Title: 3-hydroxyisobutyrate dehydrogenase, mitochondrial (XP_020934876.1) in Sus scrofa

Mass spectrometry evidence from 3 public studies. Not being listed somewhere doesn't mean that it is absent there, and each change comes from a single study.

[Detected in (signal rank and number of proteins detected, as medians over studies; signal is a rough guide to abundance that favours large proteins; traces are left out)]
* heart — #330 of 1300 (2 studies, 270 to 400)
* skeletal muscle (thigh) — #530 of 1700 (1 study)
* skeletal muscle (upper arm) — #510 of 1600 (1 study)
* skeletal muscle — #560 of 1800 (2 studies, 410 to 700)
* triceps brachii muscle — #450 of 950 (1 study)
* biceps femoris muscle — #460 of 910 (1 study)
* muscle satellite cells — #1800 of 2700 (1 study)

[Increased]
* satellite cells isolated from skeletal muscle of 3-day-old pigs and expanded in culture | differentiated vs proliferating, DMD | 1.8× (n=4)

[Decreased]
* skeletal muscle of domestic pigs | DMD exon 52 deletion vs wild type, younger than 1 week | 2× (n=4)